acpP, Acyl carrier protein in Bordetella pertussis [Q7VW32]

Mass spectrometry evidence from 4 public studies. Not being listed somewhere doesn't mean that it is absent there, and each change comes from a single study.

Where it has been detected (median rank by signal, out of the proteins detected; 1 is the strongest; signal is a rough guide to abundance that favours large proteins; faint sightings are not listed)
cultured cells	#14 of 1500 (4 studies, 9 to 45)

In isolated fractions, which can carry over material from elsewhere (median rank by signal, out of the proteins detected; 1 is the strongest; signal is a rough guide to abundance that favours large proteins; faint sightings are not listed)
cultured cells, culture medium	#49 of 710 (1 study)

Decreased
hfq deletion vs wild type, both in iron-depleted medium [Bordetella pertussis Tohama I cultured in Steiner-Scholte medium]: 2.2× (n=4)
iron-depleted vs iron-replete medium, hfq mutant [Bordetella pertussis Tohama I cultured in Steiner-Scholte medium]: 1.8× (n=4)